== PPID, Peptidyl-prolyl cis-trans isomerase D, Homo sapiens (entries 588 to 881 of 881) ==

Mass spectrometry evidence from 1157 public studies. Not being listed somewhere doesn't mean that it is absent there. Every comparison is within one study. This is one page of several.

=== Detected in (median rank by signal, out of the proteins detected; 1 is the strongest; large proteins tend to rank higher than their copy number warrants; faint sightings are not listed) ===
breast — no. 2800 of 6600 (2 studies, 1800 to 3700)
mature monocyte-derived dendritic cells (Homo sapiens with human herpesvirus 2) — no. 2100 of 3800 (1 study)
microglia — no. 2900 of 7200 (1 study)
MKN45 cells — no. 1700 of 2400 (1 study)
RERF-LC-KJ cells — no. 2000 of 3300 (1 study)
mature monocyte-derived dendritic cells — no. 2100 of 3800 (1 study)
granulosa cells — no. 2400 of 4600 (3 studies, 1500 to 2600)
hepatic progenitor cells — no. 2000 of 3400 (1 study)
prostate tumor orthograft (Homo sapiens with Mus musculus) — no. 1900 of 3000 (1 study)
adrenal gland — no. 2900 of 6900 (2 studies, 2100 to 3700)
ventricular zone — no. 1800 of 2600 (1 study)
hippocampus — no. 2300 of 4200 (3 studies, 1500 to 3600)
451Lu cells — no. 2200 of 4000 (1 study)
sperm — no. 2500 of 5000 (4 studies, 2100 to 3100)
NCI-H23 cells — no. 2600 of 5400 (2 studies, 1400 to 3800)
D283 Med cells — no. 3500 of 9600 (1 study)
BT-549 cells — no. 2700 of 5900 (2 studies, 2100 to 3300)
pelvis bone marrow — no. 2600 of 5500 (1 study)
PeTa cells — no. 2200 of 3700 (1 study)
prostate cancer organoids — no. 3000 of 7100 (1 study)
HFF-1 cells (Homo sapiens with Monkeypox virus) — no. 2000 of 3000 (1 study)
ovarian carcinoma — no. 2400 of 4400 (1 study)
bone marrow mesenchymal progenitor cells — no. 2100 of 3500 (1 study)
pancreatic ductal adenocarcinoma xenograft (Homo sapiens with Mus musculus) — no. 1900 of 2800 (1 study)
intestinal organoid monolayers (Homo sapiens with microbial community) — no. 2900 of 6300 (1 study)
SCC13 cells — no. 2400 of 4400 (1 study)
podocytes — no. 2000 of 2900 (1 study)
skin tumor — no. 3000 of 6500 (1 study)
neuroepithelial stem cells — no. 2100 of 3200 (1 study)
Tig120 fibroblasts — no. 2200 of 3500 (1 study)
metastatic pancreatic ductal adenocarcinoma tumor — no. 3100 of 7000 (1 study)
medulla oblongata — no. 2000 of 2900 (1 study)
MCF7-TR cells — no. 2100 of 3100 (1 study)
HFF-1 cells (Homo sapiens with Human betaherpesvirus 5) — no. 2600 of 5100 (1 study)
SK-HEP-1 cells — no. 2200 of 3600 (1 study)
brown adipocytes — no. 2100 of 3100 (1 study)
low-density neutrophils — no. 2100 of 3200 (1 study)
fibroblasts (Homo sapiens with Human betaherpesvirus 5) — no. 3100 of 6900 (1 study)
peripheral blood AML blasts — no. 2800 of 5500 (1 study)
skeletal muscle myotubes — no. 2200 of 3300 (1 study)
dentate gyrus — no. 2600 of 4900 (1 study)
brainstem — no. 2400 of 4000 (1 study)
brainstem organoids — no. 2100 of 3000 (1 study)
RCC4 cells — no. 3000 of 6300 (1 study)
pancreatic islets — no. 2900 of 5800 (2 studies, 2500 to 3300)
breast tumor — no. 2600 of 4900 (3 studies, 2300 to 3000)
MDA-MB-415 cells — no. 2400 of 4000 (1 study)
chronic lymphocytic leukemia cells — no. 2400 of 4000 (2 studies, 2000 to 2900)
CD34+ bone marrow cells — no. 2500 of 4100 (1 study)
kidney — no. 2900 of 5400 (2 studies, 2600 to 3100)
bone marrow mesenchymal stromal cells — no. 2700 of 4800 (2 studies)
astrocytes — no. 2500 of 4000 (3 studies, 1700 to 2500)
monocyte-derived mature dendritic cells (Homo sapiens with Human alphaherpesvirus 2) — no. 2400 of 3900 (1 study)
skin — no. 2800 of 5200 (3 studies, 1800 to 3300)
liver — no. 2800 of 5000 (12 studies, middle half 2200 to 3100)
colorectal adenoma — no. 2800 of 5200 (2 studies, 2300 to 3400)
monocyte-derived mature dendritic cells — no. 2500 of 3900 (1 study)
carotid atherosclerotic plaque — no. 2600 of 4400 (1 study)
WaGa cells (Homo sapiens with Merkel cell polyomavirus) — no. 2600 of 4200 (1 study)
VCaP cells — no. 3100 of 6300 (2 studies, 3000 to 3200)
mature monocyte-derived dendritic cells (Homo sapiens with human herpesvirus 1) — no. 2400 of 3800 (1 study)
brain — no. 2800 of 4900 (4 studies, 1600 to 3300)
patient-derived glioblastoma cells — no. 2600 of 4100 (1 study)
interventricular septum — no. 3000 of 5400 (1 study)
kidney cortex — no. 3200 of 6200 (1 study)
colon mucosa — no. 2900 of 4900 (1 study)
thyroid gland — no. 2600 of 4100 (2 studies, 2300 to 2900)
aortic valve — no. 2500 of 3800 (1 study)
meibomian gland carcinoma cells — no. 2500 of 3800 (1 study)
proximal tubular epithelial cells — no. 3300 of 6400 (1 study)
skull bone marrow — no. 2700 of 4300 (1 study)
LGG275 astrocytoma cells — no. 3000 of 5300 (1 study)
cultured adipocytes — no. 3200 of 6000 (1 study)
rectal cancer — no. 2600 of 4000 (1 study)
urothelial tumoroids — no. 2600 of 3800 (1 study)
endometrium — no. 2700 of 4000 (1 study)
valve interstitial cells — no. 3700 of 7600 (1 study)
iPSC-derived cardioids — no. 2900 of 4600 (1 study)
heart — no. 2800 of 4200 (1 study)
tonsil — no. 3200 of 5000 (1 study)
skull — no. 3200 of 5100 (1 study)
high-grade glioma — no. 3000 of 4600 (1 study)
skin organoid epidermis — no. 3800 of 7100 (1 study)
exocrine pancreas — no. 3500 of 5800 (2 studies, 2900 to 4000)
oral squamous cell carcinoma — no. 3100 of 4600 (1 study)
anterior lens capsule — no. 3400 of 5500 (1 study)
organotypic epidermis — no. 3800 of 6700 (1 study)
myocardium — no. 3700 of 6000 (1 study)
articular chondrocytes — no. 4400 of 7200 (1 study)
PEO1 cells — no. 4100 of 6300 (1 study)
hippocampal graft (Homo sapiens with Mus musculus) — no. 4800 of 7600 (1 study)

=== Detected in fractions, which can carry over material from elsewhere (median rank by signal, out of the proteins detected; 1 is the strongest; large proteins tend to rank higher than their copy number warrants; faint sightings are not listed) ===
liver, RIPA-soluble fraction — no. 140 of 2200 (1 study)
K562 cells, lysosomal insoluble fraction — no. 240 of 3600 (1 study)
K562 cells, NP-40-soluble fraction — no. 370 of 5400 (1 study)
fetal cortex cerebroids, cellular CHAPS-soluble fraction — no. 270 of 2700 (1 study)
Jurkat cells, extracellular vesicles — no. 580 of 4600 (1 study)
P493-6 cells, membranes — no. 450 of 2700 (1 study)
HEK293T cells, microsomes — no. 690 of 6400 (1 study)
HEK293F cells, cytoplasm — no. 720 of 5700 (1 study)
fibroblasts, cytosol — no. 830 of 6100 (1 study)
fibroblasts, cytosol (Homo sapiens with Murine respirovirus) — no. 820 of 5900 (1 study)
IMR-90 cells, insoluble fraction — no. 1000 of 7300 (1 study)
Huh7 cells, cytoplasm — no. 890 of 5700 (1 study)
HEK293F cells, cytosol — no. 640 of 2900 (1 study)
HCT116 cells, cytoplasm — no. 680 of 3000 (2 studies, 610 to 740)
LS1034 cells, culture medium — no. 960 of 5700 (1 study)
HEK293 cells, cytosol — no. 810 of 3500 (1 study)
HCT116 cells, culture medium — no. 690 of 2500 (1 study)
RKO cells, culture medium — no. 660 of 2200 (1 study)
HEK293 cells, soluble fraction — no. 970 of 4300 (1 study)
pancreatic cancer cell lines, culture medium — no. 970 of 4100 (1 study)
Expi293F cells, extracellular vesicles — no. 820 of 2900 (1 study)
MDA-MB-231 cells, culture medium — no. 850 of 3000 (1 study)
KE-37 cells, centrosomes — no. 890 of 3000 (1 study)
cerebral cortex, synaptoneurosomes — no. 1200 of 5400 (1 study)
MDA-MB-231 cells, cytosol — no. 1200 of 4200 (1 study)
engineered vascular tissue, soluble extract — no. 1700 of 8100 (1 study)
BLaER1 cells, chromatin — no. 1300 of 4800 (1 study)
lung cancer cell lines, culture medium — no. 1200 of 4100 (1 study)
HBEC34-KT cells, culture medium — no. 1400 of 5000 (1 study)
naive pluripotent stem cells, chromatin — no. 1500 of 5600 (1 study)
spinal cord, synaptoneurosomes — no. 1600 of 5500 (1 study)

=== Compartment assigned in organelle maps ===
cytosol — U2OS cells, Flp-In 293 cells, HEK293 cells, SGBS adipocytes, SGBS preadipocytes, THP-1 cells, HaCaT cells, iPSC-CMs, CFBE41o- cells, A549 cells

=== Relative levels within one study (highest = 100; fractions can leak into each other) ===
autonomic ganglia cancer cell lines 100, haematopoietic and lymphoid cancer cell lines 83, stomach cancer cell lines 59, endometrium cancer cell lines 50, down to biliary tract cancer cell lines 17
HCC1937 cells 100, HCC1954 cells 85, LCC2 cells 83, HCC1187 cells 75, down to BT-549 cells 35
HCC1937 cells 100, HCC2157 cells 94, MDA-MB-468 cells 61, HCC1599 cells 61, down to BT-549 cells 33
hepatocytes 100, liver sinusoidal endothelial cells 19, hepatic stellate cells 16, Kupffer cells 6
RKO cells 100, induced pluripotent stem cells 48, HT-29 cells 39
PL-21 cells 100, RS4;11 cells 92, SKM-1 cells 89, SIG-M5 cells 82, down to KG-1a cells 21
A375 cells 100, SH-4 cells 86, RPMI-7951 cells 69, SK-MEL-1 cells 49, down to SK-MEL-3 cells 46
embryonic stem cells 100, 2102Ep cells 88
MKN cells 100, NUGC cells 46, HFE cells 44
SK-N-AS cells 100, Jurkat cells 64, HEK293T cells 62, CAL-33 cells 40
HCT116 cells 100, U2OS cells 69, HEK293T cells 54, RPE1 cells 47
HuH-6 cells 100, HLE cells 79, HepG2 cells 77, HLF cells 76, down to SNU-182 cells 21
K562 cells 100, SK-MEL-2 cells 93, Jurkat cells 86, SK-MEL-147 cells 81, down to MCF7 cells 36
MIA PaCa-2 cells 100, SW1990 cells 93, Panc 10.05 cells 59, HPAC cells 37, down to PANC-1 cells 27
Huh-6 cells 100, HLE cells 79, HepG2 cells 77, HLF cells 75, down to SNU-182 cells 21
NIH:OVCAR-3 cells 100, IGROV1 cells 85, A2780 cells 81, OVSAHO cells 66, down to KURAMOCHI cells 27
fractions of neural stem cells: cytosol 100, whole 91, nucleus 38
K562 cells 100, NOMO-1 cells 61, MOLM-16 cells 48
MCF10A cells 100, MDA-MB-231 cells 99, BT-549 cells 2
fractions of HEK293T cells: whole 100, microsomes 76, REEP5-positive ER membrane vesicles 37

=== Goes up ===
EBV infection (4 days) vs uninfected, in primary B cells isolated from human peripheral blood and cultured: 1.7x (n=3)
EBV infection (7 days) vs uninfected, in primary B cells isolated from human peripheral blood and cultured: 1.8x (n=3)
EBV infection (14 days) vs uninfected, in primary B cells isolated from human peripheral blood and cultured: 1.7x (n=3)
EBV infection (28 days) vs uninfected, in primary B cells isolated from human peripheral blood and cultured: 1.7x (n=3)
SARS-CoV-2 infection (24 h) vs mock, in human Calu-3 cells: 1.7x (n=3)
48 h after BCR stimulation vs before stimulation, in primary chronic lymphocytic leukemia B cells from peripheral blood of patients, cultured ex vivo: 1.7x (n=6)
96 h after BCR stimulation vs before stimulation, in primary chronic lymphocytic leukemia B cells from peripheral blood of patients, cultured ex vivo: 1.8x (n=6)
primary colorectal cancer tumour vs normal colon tissue, in formalin-fixed paraffin-embedded tissue from colorectal cancer patients: 1.5x (n=16)
30 days of differentiation vs undifferentiated stem cells, in human neocortex-derived neuroepithelial stem cell cultures: 3.8x (n=3)
UVA irradiation (7 days) vs unirradiated, in primary normal human epidermal keratinocytes (NHEK) expanded in culture: quantified only in UVA 7 d (n=3)
5 µM FRB44 vs untreated, in patient-derived GNS166 glioma stem cells cultured as adherent neural stem cell cultures: 1.7x (n=4)
5 µM FRB56 vs untreated, in patient-derived GNS166 glioma stem cells cultured as adherent neural stem cell cultures: 1.8x (n=4)
heat shock vs control, in crude chromatin fraction of human HEK293 cells: 5.1x (n=3)
Httex1 72Q vs Httex1 16Q, in urea-soluble insoluble fraction of human HEK293 cells transfected with huntingtin exon 1 constructs: 6.6x (n=3)
Httex1 72Q-GFP vs GFP alone, in urea-soluble insoluble fraction of human HEK293 cells transfected with huntingtin exon 1 constructs: 4.3x (n=3)
HNF4A DNA-binding domain deletion vs wild type, at day 9, in hepatic progenitor cells (day 9 of differentiation) derived from human embryonic stem cells: 1.6x (n=4)
iPSC 201B7 vs parental dermal fibroblasts, in human induced pluripotent stem cells 201B7 vs human dermal fibroblasts HDF1388 in culture: 2.8x (n=3)
chronic BRAF-inhibitor resistant vs parental, both DMSO-treated, in human K029A melanoma cells: 1.5x (n=3)
ATP6V1E1 knockdown vs non-targeting control, in lysosomes isolated by Lyso-IP from human K562 CRISPRi cells (total lysosomal extract): 1.3x (n=3)
imatinib-resistant ImR vs parental K562, both drug-free, in human K562 chronic myeloid leukemia cells and their imatinib-resistant derivative ImR: 1.5x (n=4)
RUNX1 depletion vs control, in RNA-crosslinked protein interphase (OOPS) from human KU812 cells: 1.5x (n=3)
hepatocellular carcinoma tumor vs adjacent non-tumor tissue, in liver tissue from patients with hepatocellular carcinoma: 1.7x (n=124)
lymphocyte-rich hepatocellular carcinoma vs adjacent normal tissue, in formalin-fixed paraffin-embedded liver tissue from patients with hepatocellular carcinoma: 1.7x (n=13)
classical Hodgkin lymphoma cells vs germinal centre B cells, in laser-microdissected cells from FFPE lymph node tissue of a patient with composite lymphoma: 2.2x (n=4, technical repeats)
FGF2 (24 h) vs control, in human MCF-7 breast cancer cells: 1.8x (n=3)
FGF4 (24 h) vs control, in human MCF-7 breast cancer cells: 1.6x (n=3)
CPYPP (10 µM, 24 h) vs untreated, in human MDA-MB-435 cells: quantified only in CPYPP (n=2)
JNJ-64619178 plus indisulam (96 h) vs DMSO, in human PSN1 pancreatic cancer cells: 1.6x (n=8)
48 h after enzymatic dissociation vs undissociated monolayer, in human induced pluripotent stem cell-derived retinal pigment epithelium monolayers: 1.4x (n=3)
HFrEF with right ventricular dysfunction vs non-failing donor hearts, in right ventricular myocardium of human hearts: 1.7x (n=10)
TA shRNA knockdown vs wild type (10 days), in human WaGa Merkel cell carcinoma cells: 2.4x (n=3)

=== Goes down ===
BT-549 triple-negative breast cancer cells vs non-tumorigenic MCF-10A cells, in human BT-549 breast cancer cells vs human MCF-10A breast epithelial cells: 28x (n=9)
cortical organoids (IDMA medium) vs undifferentiated iPSCs, in 10-week cortical organoids differentiated from human induced pluripotent stem cells vs human induced pluripotent stem cells (UCLiOO017-A-1 line): 1.5x (n=3)
cortical organoids (BrainPhys medium) vs undifferentiated iPSCs, in 10-week cortical organoids differentiated from human induced pluripotent stem cells vs human induced pluripotent stem cells (UCLiOO017-A-1 line): 2.3x (n=3)
orthochromatic stage vs polychromatophilic stage, in FACS-sorted erythroid cells from in vitro differentiation of human CD34+ hematopoietic stem and progenitor cells: 1.7x (n=4)
STIL vs FOXJ1-negative epithelium, in laser-microdissected epithelial cells from human fallopian tube lesions and high-grade serous carcinoma: 1.6x (n=8)
Alzheimer's disease (Braak 4-6) vs non-demented controls (Braak 0-3), in frontal cortex tissue homogenates from human donors: 1.7x (n=30)
cerebral amyloid angiopathy vs non-demented controls (Braak 0-3), in frontal cortex tissue homogenates from human donors: 1.5x (n=5)
YRDC knockdown vs control knockdown, both in high threonine medium, in human GSC456 glioblastoma stem cells: 1.4x (n=4)
MRPS27 knockout vs wild type, in human HEK293 cells: 4.1x (n=4)
MRPS31 knockout vs wild type, in human HEK293 cells: 3.4x (n=4)
hypoxia (1% O2, 1 week) vs normoxia (21% O2), in human HEK293 wild-type cells: 1.5x (n=3)
cPDS vs untreated, in human HEK293T cells: 1.5x (n=5)
day 12 of hepatogenic differentiation vs day 0 undifferentiated, in human induced pluripotent stem cells undergoing hepatogenic differentiation: 2.1x (n=4)
day 12 of HC3X differentiation vs day 0 undifferentiated, in human induced pluripotent stem cells undergoing hepatogenic differentiation: 3.2x (n=4)
day 20 of HC3X differentiation vs day 0 undifferentiated, in human induced pluripotent stem cells undergoing hepatogenic differentiation: 6x (n=4)
narciclasine (24 h) vs DMSO, in human HMC3 microglial cells: 1.6x (n=3)
Torin2 (24 h) vs DMSO, in human HMC3 microglial cells: 1.6x (n=3)
PSTK knockout vs wild type, in human HT-1080 cells: 1.6x (n=5)
PSTK knockout vs wild type, both treated with BSO, in human HT-1080 cells: 1.8x (n=5)
day 7 vs day 0 of differentiation, in human imBMEP-A immortalized bone marrow erythroid progenitor cells: 6.9x (n=8)
day 2 vs day 0 of neuronal differentiation, in H9 human embryonic stem cells differentiating into induced neurons by NGN2 induction: 1.4x (n=2)
day 4 vs day 0 of neuronal differentiation, in H9 human embryonic stem cells differentiating into induced neurons by NGN2 induction: 1.5x (n=2)
day 6 vs day 0 of neuronal differentiation, in H9 human embryonic stem cells differentiating into induced neurons by NGN2 induction: 1.6x (n=2)
day 8 vs day 0 of neuronal differentiation, in H9 human embryonic stem cells differentiating into induced neurons by NGN2 induction: 1.7x (n=2); this study has 2 more such comparisons
9 days of differentiation vs undifferentiated iPSCs, in human iPSC-derived NGN2-induced glial-free excitatory neurons (igNeurons) differentiated from iPSCs: 3x (n=3)
day 40 neurons vs undifferentiated iPSCs, in human iPSC-derived NGN2-induced glial-free excitatory neurons (igNeurons) differentiated from iPSCs: 1.8x (n=3)
day 60 vs day 5 of maturation, wild type, in human iPSC-derived cardiomyocytes: 1.9x (n=3)
day 60 vs day 5 of maturation, cTnC D65A mutant, in human iPSC-derived cardiomyocytes: 2.9x (n=3)
day 17 of differentiation vs day 0, in human induced pluripotent stem cells differentiated into keratinocytes in culture: 1.9x (n=5)
day 7 of neuronal differentiation vs undifferentiated iPSCs, in human KOLF2.1J iPSCs differentiated into neurons in culture: 2.2x (n=5)
day 10 of neuronal differentiation vs undifferentiated iPSCs, in human KOLF2.1J iPSCs differentiated into neurons in culture: 1.8x (n=5)
day 14 of neuronal differentiation vs undifferentiated iPSCs, in human KOLF2.1J iPSCs differentiated into neurons in culture: 1.7x (n=5)
day 21 of neuronal differentiation vs undifferentiated iPSCs, in human KOLF2.1J iPSCs differentiated into neurons in culture: 1.7x (n=5)
day 28 of neuronal differentiation vs undifferentiated iPSCs, in human KOLF2.1J iPSCs differentiated into neurons in culture: 1.7x (n=5)
day 5 vs day 0 of doxycycline-induced NGN3 differentiation, in human NGN3-inducible iPSC-derived neurons (NGN3m line) differentiated in culture: 1.8x (n=3)
day 5 vs day 3 of doxycycline-induced NGN3 differentiation, in human NGN3-inducible iPSC-derived neurons (NGN3m line) differentiated in culture: 1.8x (n=3)
day 7 of differentiation vs day 0 iPSCs, in human Ff-I01 iPSCs differentiated into hepatocyte-like cells in 2D culture: 2.2x (n=3)
day 9 of differentiation vs day 0 iPSCs, in human Ff-I01 iPSCs differentiated into hepatocyte-like cells in 2D culture: 2x (n=3)
day 11 of differentiation vs day 0 iPSCs, in human Ff-I01 iPSCs differentiated into hepatocyte-like cells in 2D culture: 2.2x (n=3)
day 13 of differentiation vs day 0 iPSCs, in human Ff-I01 iPSCs differentiated into hepatocyte-like cells in 2D culture: 2.6x (n=3); this study has 2 more such comparisons
apical-out suspension culture vs Matrigel culture, both in differentiation medium for 6 days, in human jejunal enteroids derived from adult stem cells: 1.6x (n=4)
10 nM R1881 vs ethanol vehicle, in human LNCaP cells grown in charcoal-stripped serum medium: 2x (n=3)
day 15 of differentiation vs day 0, wild type, in human LUHMES cells differentiated towards neurons in culture: 1.9x (n=3)
doxycycline-induced expanded PABPN1 (Ala16) vs vehicle, in cytosolic fraction of human MB135 myoblasts with inducible PABPN1 Ala16: 1.9x (n=3)
TGF-β1 (10 days) vs untreated, in human MCF10A cells: 1.3x (n=2)
co-culture with neural progenitor cells vs spheroids alone, in human MCF-7 breast cancer cells FACS-sorted from 3D spheroids: 1.5x (n=4)
long-term estrogen-deprived (LTED) vs parental, both serum-starved and unstimulated, in human MCF7 breast cancer cells: 1.9x (n=3)
long-term estrogen-deprived (LTED) cells in their own estrogen-free medium vs parental cells in normal medium, in human MCF7 breast cancer cells: 2.4x (n=3)
long-term estrogen deprivation vs parental regular medium, in human MCF7 breast cancer cells: 2.2x (n=3)
palbociclib (7 days) vs DMSO, in serum-containing medium, in human MDA-MB-231 breast cancer cells: 1.8x (n=2)
palbociclib (7 days) vs DMSO, serum-free medium for the last 24 h, in human MDA-MB-231 breast cancer cells: 1.5x (n=3)
500 nM brequinar (7 days) vs DMSO, in human PaTu-8902 pancreatic cancer cells: 1.7x (n=3)
5 uM brequinar (7 days) vs DMSO, in human PaTu-8902 pancreatic cancer cells: 1.7x (n=3)
doxycycline-induced EWSR1-FLI1 knockdown vs untreated, in human RD-ES Ewing sarcoma cells with doxycycline-inducible EWSR1-FLI1 shRNA: 1.6x (n=3)
day 3 vs day 0 of neuronal induction, 2D culture, in human ReNcell neural stem cells differentiated into neurons: 1.6x (n=2)
day 8 vs day 0 of neuronal induction, 2D culture, in human ReNcell neural stem cells differentiated into neurons: 1.6x (n=2)
day 18 vs day 0 of neuronal induction, 2D culture, in human ReNcell neural stem cells differentiated into neurons: 1.4x (n=2)
day 3 vs day 0 of neuronal induction, 3D culture, in human ReNcell neural stem cells differentiated into neurons: 1.5x (n=2)
retinoic acid (7 days) vs vehicle, in human SH-SY5Y neuroblastoma cells: 1.7x (n=3)
retinoic acid in 10% FBS for 6 days vs undifferentiated, in human SH-SY5Y neuroblastoma cells: 2.3x (n=3)
retinoic acid then retinoic acid plus TPA in 10% FBS for 6 days vs undifferentiated, in human SH-SY5Y neuroblastoma cells: 2x (n=3)
retinoic acid in 3% FBS for 6 days vs undifferentiated, in human SH-SY5Y neuroblastoma cells: 1.7x (n=3)
retinoic acid then retinoic acid plus TPA in 3% FBS for 6 days vs undifferentiated, in human SH-SY5Y neuroblastoma cells: 1.6x (n=3)
MZ1-resistant vs parental, in human SUM159 breast cancer cells: 1.7x (n=4)
oxaliplatin vs untreated, both with OGT knockdown, in human SW620 colorectal cancer cells: 4.9x (n=3)
temozolomide for 6 days vs untreated, in human U251 glioblastoma cells under continuous temozolomide treatment: 1.5x (n=5)

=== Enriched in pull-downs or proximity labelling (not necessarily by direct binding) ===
FLAG-AK2 pull-down vs empty vector pull-down, both SDA crosslinked in cells, in anti-FLAG pull-downs from human 293 cells transfected with FLAG-AK2 vs anti-FLAG pull-downs from human 293 cells transfected with empty vector: 2.9x (n=3)
RAF1 K375M-TurboID vs GFP-TurboID, both in full medium, in streptavidin pull-downs of biotinylated proteins from human cells with doxycycline-inducible TurboID fusions: quantified only in K375M full medium (n=3)
RAF1 K375M-TurboID vs GFP-TurboID, both serum starved for 20 h, in streptavidin pull-downs of biotinylated proteins from human cells with doxycycline-inducible TurboID fusions: 10x (n=3)
RAF1 K375M-TurboID vs GFP-TurboID, both amino acid starved for 30 min, in streptavidin pull-downs of biotinylated proteins from human cells with doxycycline-inducible TurboID fusions: 8.4x (n=3)
RAF1 catalytic domain-TurboID vs GFP-TurboID, both in full medium, in streptavidin pull-downs of biotinylated proteins from human cells with doxycycline-inducible TurboID fusions: quantified only in CAT full medium (n=3); this study has 2 more such comparisons
RPN11-tag pull-down vs untagged wild-type control, both crosslinked, in streptavidin pull-downs from human HCT116 cells: 5.7x (n=2)
APEX2-ULK1 vs APEX2 alone, both with FIP200 siRNA, in APEX2 proximity-labelling streptavidin pull-downs from human HEK293 Flp-In T-REx cells: 3.3x (n=3)
mature ISG15 bait vs eDHFR bait, both with interferon-α for 24 h, in anti-FLAG Virotrap particle pull-downs from human HEK293T cells: 2.2x (n=4)
PSMC2-BirA* pull-down vs BirA* alone, in streptavidin pull-downs from human HEK293T (Flp-In T-REx 293) cells with tetracycline-induced expression of the biotin ligase BirA*, grown with biotin: 6.8x (n=4)
APEX2-HspB2 with equimolar HspB3 vs APEX2-NLS control, in streptavidin pull-downs of biotinylated proteins from human HEK293T cells: 3.1x (n=2)
Flag-p62 pull-down vs empty vector pull-down, in anti-Flag pull-downs from human HEK293T cells: 32x (n=3)
NUDT5 Y74F-3xFlag pull-down vs untagged control pull-down, in anti-FLAG pull-downs from human HEK293T cells: 2x (n=3, technical repeats)
IRE1α-TurboID vs V5-TurboID control, both with tunicamycin, in streptavidin pull-downs of biotinylated proteins from human HMC-1.2 mast cell leukemia cells expressing IRE1α-TurboID vs streptavidin pull-downs of biotinylated proteins from human HMC-1.2 mast cell leukemia cells expressing V5-TurboID: 4.6x (n=3)
IRE1β-TurboID vs V5-TurboID control, both with tunicamycin, in streptavidin pull-downs of biotinylated proteins from human HMC-1.2 mast cell leukemia cells expressing IRE1β-TurboID vs streptavidin pull-downs of biotinylated proteins from human HMC-1.2 mast cell leukemia cells expressing V5-TurboID: 18x (n=3)
UltraID-MALT1 wild type vs UltraID-P2A-MALT1 control, in streptavidin pull-downs of biotin-labelled proteins from MALT1-knockout Jurkat cells reconstituted with UltraID constructs: 17x (n=3)
Flag-UBL3 pull-down vs Flag-UBL3 C113/114A mutant pull-down, in anti-FLAG pull-downs from human MDA-MB-231 cells: quantified only in Flag-UBL3 (n=3)
LAMTOR1-GFP pull-down vs GFP alone, in USP32 wild-type cells, in GFP-Trap pull-downs from transfected human RPE-1 cells: 2.4x (n=3)
TurboID-Δ133p53α pull-down vs TurboID alone, in streptavidin pull-downs from human U2OS Flp-In T-REx cells expressing TurboID fusions, induced with tetracycline for 24 h: quantified only in Δ133p53α (n=3)

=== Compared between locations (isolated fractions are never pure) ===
embryonal carcinoma cells vs foreskin fibroblasts, in Homo sapiens: quantified only in EC cells (n=3)
nucleus vs cytosol, resting cells, in Homo sapiens CD4+ T cells: 5.1x lower (n=3)
membrane/organelle fraction vs cytosol, resting cells, in Homo sapiens CD4+ T cells: 3.2x lower (n=3)
isolated cerebral vessels vs bulk cortical tissue, in cortical brain tissue of healthy adult humans: 6.3x lower (n=4)
cultured fibroblasts vs cultured keratinocytes, in Homo sapiens: 1.9x higher (n=5)
embryonic stem cells vs foreskin fibroblasts, in Homo sapiens: quantified only in hESCs (n=3)
FOXJ1-positive vs FOXJ1-negative epithelium, in laser-microdissected epithelial cells from human fallopian tube lesions and high-grade serous carcinoma: 2.2x higher (n=25)
foreskin fibroblasts vs HS980 embryonic stem cells, in Homo sapiens: 1.5x lower (n=3)
nuclear fraction vs cytoplasmic fraction, in Homo sapiens HEK293F cells: 4.5x lower (n=4)
microsomes vs cell lysate, in human HEK293T cells expressing cleavable epitope-tagged SEC61b: 1.5x lower (n=3)
hepatic stellate cells vs hepatocytes, in Homo sapiens: 5.5x lower (n=3)
KURAMOCHI vs OVSAHO cells, in Homo sapiens: 2.3x lower (n=6)
KURAMOCHI vs NIHOVCAR3 cells, in Homo sapiens: 3.6x lower (n=6)
KURAMOCHI vs CAOV3 cells, in Homo sapiens: quantified only in KURAMOCHI (n=6)
liver sinusoidal endothelial cells vs hepatocytes, in Homo sapiens: 3.8x lower (n=3)
nucleus vs whole cell input, in human neural stem cells: 2.2x lower (n=4)
nucleus vs cytosol, in human neural stem cells: 2.6x lower (n=4)
RKO cells vs iPSCs, in Homo sapiens: 2.1x higher (n=3)
skull vs pelvis, in Homo sapiens: 1.6x lower (n=15)
skull vs vertebra, in Homo sapiens: 1.7x lower (n=15)
small extracellular vesicles vs cell lysate, in human SW480 colorectal cancer cells: quantified only in SW480 lysate (n=3)
small membrane-bound remnants vs cell lysate, in human SW480 colorectal cancer cells: 3.8x lower (n=3)
fibroblast-like synoviocytes vs mesenchymal stromal cells, in Homo sapiens: 1.8x higher (n=5)

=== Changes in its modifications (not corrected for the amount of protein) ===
S198 phosphorylation (Q08752): 30 min anti-IgM stimulation vs unstimulated, both with DMSO solvent, in human BL-2 Burkitt lymphoma cells: 1.9x higher (n=2)
S198 phosphorylation (Q08752): CRP-XL (10 µg/ml, 5 min) vs resting, in washed blood platelets from healthy adult volunteers: 1.6x higher (n=5)
S198 phosphorylation (Q08752): MRTX1257 (72 h) vs DMSO, in human NCI-H358 lung cancer cells: 2x lower (n=4)
S198 phosphorylation (Q08752): cisplatin for 24 h vs untreated, V5 control cells, in human OVCAR5 ovarian cancer cells: 1.9x lower (n=4)
S198 phosphorylation (Q08752): brigatinib (2.5 µM, 24 h) vs untreated, in human OVCAR-8 ovarian cancer cells: 1.5x lower (n=3)
S198 phosphorylation (Q08752): USP7 inhibitor (4 h) vs untreated, in human retinal pigment epithelial cells: 1.4x lower (n=2)
S198 phosphorylation (Q08752): LB-100 (4 µM, 12 h) vs untreated, in human SW-480 colorectal adenocarcinoma cells: 1.9x higher (n=4)
S2 phosphorylation (Q08752): 4 days vs 0 min of differentiation, in human pluripotent stem cells differentiating into cerebral organoids: 1.4x lower (n=4)
S2 phosphorylation (Q08752): 8 days vs 0 min of differentiation, in human pluripotent stem cells differentiating into cerebral organoids: 1.5x lower (n=4)
S201 phosphorylation (Q08752): MRTX1257 (24 h) vs DMSO, in human NCI-H358 lung cancer cells: 2.2x lower (n=4)
S201 phosphorylation (Q08752): ETC-159 (56 h) vs vehicle, in orthotopic xenograft tumours of human HPAF-II pancreatic cancer cells in NSG mice: 2.2x higher (n=5)
S5 phosphorylation (Q08752): cisplatin for 24 h vs untreated, V5-CT45 cells, in human OVCAR5 ovarian cancer cells: 2x lower (n=4)
Y246 phosphorylation (Q08752): okadaic acid vs untreated, in human retinal pigment epithelial cells: 1.5x lower (n=3)